Danio rerio parga poly(ADP-ribose) glycohydrolase

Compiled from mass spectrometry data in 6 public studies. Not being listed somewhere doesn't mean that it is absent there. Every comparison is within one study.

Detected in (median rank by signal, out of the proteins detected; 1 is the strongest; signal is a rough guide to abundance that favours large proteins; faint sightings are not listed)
- sperm | rank 1500 of 4700 (1 study)
- embryo | rank 2200 of 5700 (2 studies, 1700 to 2600)
- larva | rank 3000 of 6000 (1 study)
- PAC2 cells | rank 3900 of 6400 (1 study)
- liver | rank 3600 of 5200 (1 study)